Title: PBANKA_0609900 (heat shock protein DNAJ homologue Pfj4, putative) in Plasmodium berghei

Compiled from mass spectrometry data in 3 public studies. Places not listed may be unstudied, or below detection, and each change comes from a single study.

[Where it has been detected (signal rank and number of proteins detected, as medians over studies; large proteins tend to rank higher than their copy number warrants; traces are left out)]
* schizonts; no. 520 of 1800 (1 study)
* zygotes; no. 440 of 1200 (1 study)

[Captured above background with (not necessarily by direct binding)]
* anti-RFP pull-downs from Plasmodium berghei ANKA gametocytes | mCherry-PP1c pull-down vs wild-type control pull-down | 2.9-fold (n=5)